## LANCL3 – LanC-like protein 3 in Sus scrofa

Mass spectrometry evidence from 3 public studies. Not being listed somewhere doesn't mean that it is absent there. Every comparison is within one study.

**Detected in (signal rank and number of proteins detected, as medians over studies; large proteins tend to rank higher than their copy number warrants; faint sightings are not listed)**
pituitary gland [#2700 of 6400 (1 study)]
cerebral cortex [#2400 of 4600 (1 study)]
caudate nucleus [#3500 of 5100 (1 study)]
pancreatic ductal organoids [#5500 of 8300 (1 study)]